**Zea mays LOC100283007 geranylgeranyl diphosphate reductase**

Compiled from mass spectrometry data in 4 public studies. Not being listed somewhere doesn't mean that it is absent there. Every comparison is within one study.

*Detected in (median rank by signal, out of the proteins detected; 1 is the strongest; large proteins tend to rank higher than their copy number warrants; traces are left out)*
* leaf: no. 530 of 1500 (3 studies, 140 to 890)

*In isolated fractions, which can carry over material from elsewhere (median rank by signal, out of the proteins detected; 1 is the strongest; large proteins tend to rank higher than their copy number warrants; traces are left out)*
* leaf, depleted of abundant proteins: no. 420 of 2100 (1 study)

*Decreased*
* RuBisCO-depleted leaf extracts of maize inbred B73 | drought (10 days) vs well-watered, in inbred B73 | 1.7× (n=3)
* leaves of popcorn maize seedlings of the osmotic-tolerant inbred line 1824-2 | PEG osmotic stress vs control in tolerant line | 1.9× (n=3)
* leaves of popcorn maize seedlings of the osmotic-sensitive inbred line 1877-3 | PEG osmotic stress vs control in sensitive line | 2.6× (n=3)